## TMED7 – Uncharacterized protein in Canis lupus [J9PB00]

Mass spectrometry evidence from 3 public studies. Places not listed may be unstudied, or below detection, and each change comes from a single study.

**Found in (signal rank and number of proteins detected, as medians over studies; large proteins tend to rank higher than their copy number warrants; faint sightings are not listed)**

* endothelial colony-forming cells; #1200 of 7200 (1 study)

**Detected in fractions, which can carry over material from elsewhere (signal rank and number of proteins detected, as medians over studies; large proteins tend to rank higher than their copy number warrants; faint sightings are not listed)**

* jejunum, mucus; #1000 of 3500 (1 study)

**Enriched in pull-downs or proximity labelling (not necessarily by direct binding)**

* anti-GFP pull-downs from MDCK-C7 cells expressing tagged human claudins or GFP; claudin 11 pull-down vs GFP alone: 2.2x (n=4)
* anti-GFP pull-downs from MDCK-C7 cells expressing tagged human claudins or GFP; claudin 5 pull-down vs GFP alone: 2.7x (n=4)